# etfA Electron transfer flavoprotein subunit alpha in Pseudomonas aeruginosa

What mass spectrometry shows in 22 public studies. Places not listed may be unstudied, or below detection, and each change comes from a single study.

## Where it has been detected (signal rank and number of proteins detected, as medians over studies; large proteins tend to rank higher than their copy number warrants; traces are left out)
• cultured cells  rank 70 of 2500 (16 studies, middle half 56 to 120)
• intracellular in epithelial cells (Pseudomonas aeruginosa with Homo sapiens)  rank 110 of 4200 (1 study)
• cultured cells (Pseudomonas aeruginosa with Pseudomonas phage phiKZ)  rank 120 of 3000 (2 studies, 76 to 160)
• cultured cells (Pseudomonas aeruginosa with Pseudomonas phage WCHPA-P1)  rank 430 of 3400 (1 study)
• pellicle biofilm  rank 330 of 1800 (1 study)

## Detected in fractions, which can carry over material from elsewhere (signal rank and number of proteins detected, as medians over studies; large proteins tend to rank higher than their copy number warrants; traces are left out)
• cultured cells, cell surface  rank 52 of 930 (1 study)
• cultured cells, soluble fraction  rank 84 of 2200 (1 study)
• cultured cells, membranes  rank 110 of 3600 (1 study)
• cultured cells, culture medium  rank 150 of 590 (1 study)
• cultured cells, polyphosphate granule-enriched pellet  rank 210 of 720 (1 study)

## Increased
• Pseudomonas aeruginosa UCBPP-PA14 cells in MOPS minimal medium; nutrient-replete growth vs 48 h nitrogen starvation: 2.2x (n=4)